# Toxoplasma gondii TGGT1_308050 – thioredoxin domain-containing protein

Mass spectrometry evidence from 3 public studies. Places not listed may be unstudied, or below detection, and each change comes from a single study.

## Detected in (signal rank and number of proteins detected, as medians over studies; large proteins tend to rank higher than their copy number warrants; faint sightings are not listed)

tachyzoites | #2300 of 4800 (2 studies)

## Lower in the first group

Toxoplasma gondii GT1 tachyzoites purified from infected human foreskin fibroblast cultures | iron depletion (deferoxamine) vs control | 4.5x (n=3)
Toxoplasma gondii tachyzoites (RH dKU80 background) complemented with TgPRO, grown in human fibroblasts and isolated | 1% oxygen vs 21% oxygen, in parasites with wild-type TgPRO | 1.4x (n=3)